== Q29550 – Liver carboxylesterase, Sus scrofa ==

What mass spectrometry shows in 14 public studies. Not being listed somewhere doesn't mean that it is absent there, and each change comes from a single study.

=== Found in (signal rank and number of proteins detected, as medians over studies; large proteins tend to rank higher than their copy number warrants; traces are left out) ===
* liver  rank 12 of 1900 (1 study)
* pancreatic ductal organoids  rank 50 of 8300 (1 study)
* liver  rank 38 of 1500 (1 study)
* lung  rank 320 of 6100 (1 study)
* glomerulus  rank 190 of 1400 (1 study)
* breast  rank 250 of 2200 (1 study)
* vocal fold  rank 780 of 1600 (1 study)
* heart  rank 890 of 1600 (2 studies, 320 to 1500)
* small intestine submucosa  rank 880 of 1300 (1 study)
* heart  rank 910 of 1400 (1 study)
* skeletal muscle  rank 1400 of 2100 (1 study)
* heart left ventricle  rank 2200 of 3500 (1 study)
* pancreas  rank 3800 of 6900 (1 study)

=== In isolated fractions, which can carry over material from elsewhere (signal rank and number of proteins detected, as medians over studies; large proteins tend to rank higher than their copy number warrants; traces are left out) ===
* liver, microsomes  rank 5 of 240 (1 study)
* liver, microsomes  rank 15 of 1600 (1 study)

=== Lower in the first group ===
* liver microsomes of Göttingen minipigs | postnatal day 28 vs adult | 1.9× (n=4)
* liver microsomes of Göttingen minipigs | postnatal day 7 vs adult | 5.2× (n=4)
* liver microsomes of Göttingen minipigs | postnatal day 3 vs adult | 7× (n=4)
* liver microsomes of Göttingen minipigs | postnatal day 1 vs adult | 6.8× (n=4)
* liver microsomes of Göttingen minipigs | gestational day 108 vs adult | 6.1× (n=4)

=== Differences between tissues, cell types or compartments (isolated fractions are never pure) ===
* gastrointestinal mucus of adult pig | jejunum vs proximal colon | 1.7× higher (n=3)